**PIP2-1, Aquaporin PIP2-1, Zea mays [Q84RL7]**

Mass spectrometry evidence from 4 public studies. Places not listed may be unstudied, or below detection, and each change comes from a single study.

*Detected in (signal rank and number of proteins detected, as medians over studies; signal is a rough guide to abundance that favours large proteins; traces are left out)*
leaf  #370 of 1200 (1 study)

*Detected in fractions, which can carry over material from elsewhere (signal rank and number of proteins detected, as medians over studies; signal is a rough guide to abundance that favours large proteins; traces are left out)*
root apoplast, apoplastic fluid  #200 of 1200 (1 study)
leaf, depleted of abundant proteins  #370 of 2100 (1 study)

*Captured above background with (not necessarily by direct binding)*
BAM1D-TurboID pull-down vs non-transgenic pull-down — streptavidin pull-downs from shoot apices of maize plants treated with biotin vs streptavidin pull-downs from shoot apices of maize non-transgenic plants treated with biotin — 4.1-fold (n=3)